Title: Uncharacterized protein (FAM98A), Equus caballus

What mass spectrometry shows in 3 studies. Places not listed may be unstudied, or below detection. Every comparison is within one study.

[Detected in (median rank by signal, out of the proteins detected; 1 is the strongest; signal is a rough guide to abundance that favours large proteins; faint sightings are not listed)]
right atrium | no. 2000 of 4800 (1 study)
right ventricle | no. 2000 of 4600 (1 study)
left ventricle | no. 2000 of 4500 (1 study)
left atrium | no. 2000 of 4500 (1 study)
myofibroblasts | no. 1800 of 3200 (1 study)
superficial digital flexor tendon | no. 2700 of 4600 (1 study)